## Schizosaccharomyces pombe trp3 Probable anthranilate synthase component 1

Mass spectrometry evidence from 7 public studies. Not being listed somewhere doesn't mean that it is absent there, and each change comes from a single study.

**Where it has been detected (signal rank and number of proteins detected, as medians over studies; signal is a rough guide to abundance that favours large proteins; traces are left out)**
cultured cells; #500 of 1800 (4 studies, 370 to 550)

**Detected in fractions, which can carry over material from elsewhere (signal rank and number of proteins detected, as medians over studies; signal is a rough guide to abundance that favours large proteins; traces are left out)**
cultured cells, culture medium; #510 of 2800 (1 study)

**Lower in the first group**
phosphate-free medium for 8 h vs before starvation [Schizosaccharomyces pombe whole-cell lysates]: 1.4×
phosphate-free medium for 12 h vs before starvation [Schizosaccharomyces pombe whole-cell lysates]: 1.6×
phosphate-free medium for 24 h vs before starvation [Schizosaccharomyces pombe whole-cell lysates]: 1.6×

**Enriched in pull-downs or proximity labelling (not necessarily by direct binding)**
Epe1-GFP pull-down vs untagged control [anti-GFP pull-downs from Schizosaccharomyces pombe cells]: 2.4× (n=3)